Small proline-rich protein 3 (SPRR3) in Homo sapiens [Q9UBC9]

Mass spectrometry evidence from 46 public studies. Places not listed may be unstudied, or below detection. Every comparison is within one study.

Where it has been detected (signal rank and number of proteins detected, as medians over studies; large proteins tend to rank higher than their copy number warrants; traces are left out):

vagina (microbial community with Homo sapiens)  no. 3 of 520 (1 study)
esophageal epithelium  no. 17 of 2500 (1 study)
buccal epithelial cells  no. 8 of 440 (1 study)
esophagus  no. 34 of 2800 (6 studies, 22 to 270)
gingival crevicular fluid (Homo sapiens with microbial community)  no. 37 of 2500 (1 study)
skin organoid epidermis  no. 78 of 7100 (1 study)
gingiva  no. 44 of 1400 (1 study)
head and neck squamous cell carcinoma tumor  no. 120 of 9200 (1 study)
cervix  no. 27 of 460 (1 study)
saliva  no. 38 of 630 (14 studies, middle half 18 to 67)
saliva (microbial community with Homo sapiens)  no. 53 of 1100 (1 study)
tonsil  no. 200 of 3600 (2 studies, 200 to 210)
ocular surface  no. 160 of 1600 (1 study)
sputum  no. 200 of 1400 (4 studies, 45 to 320)
dental plaque (microbial community with Homo sapiens)  no. 270 of 2500 (1 study)
oral squamous cell carcinoma tissue  no. 270 of 1700 (1 study)
gingival crevicular fluid  no. 340 of 880 (1 study)
tumor interstitial fluid  no. 580 of 2200 (1 study)
oral squamous cell carcinoma  no. 1100 of 4600 (1 study)
anus  no. 850 of 2600 (1 study)
N/TERT-1 keratinocytes  no. 2000 of 6900 (1 study)
organotypic epidermis  no. 3100 of 6700 (1 study)

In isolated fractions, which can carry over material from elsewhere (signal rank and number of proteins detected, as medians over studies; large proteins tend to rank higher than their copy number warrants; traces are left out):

salivary pellicle, pellicle  no. 22 of 450 (1 study)
salivary pellicle, 3-min pellicle  no. 57 of 470 (1 study)
saliva, extracellular vesicles  no. 120 of 1100 (1 study)

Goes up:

saliva of adults with stage III grade C periodontitis | 1 month after non-surgical periodontal treatment vs before treatment | 8.7-fold (n=10)
saliva of adults with stage III grade C periodontitis | 6 months after non-surgical periodontal treatment vs before treatment | 10-fold (n=10)

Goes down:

buccal mucosa tissue of human patients | oral squamous cell carcinoma vs normal-looking adjacent mucosa | quantified only in normal control (n=4)
esophageal biopsies from people | active eosinophilic esophagitis vs controls without active disease | 4.7-fold (n=15)
esophageal biopsies from humans | Barrett's esophagus vs normal esophagus | 62-fold (n=5)
esophageal epithelial biopsies from adults | eosinophilic esophagitis vs healthy control | 3.8-fold (n=10)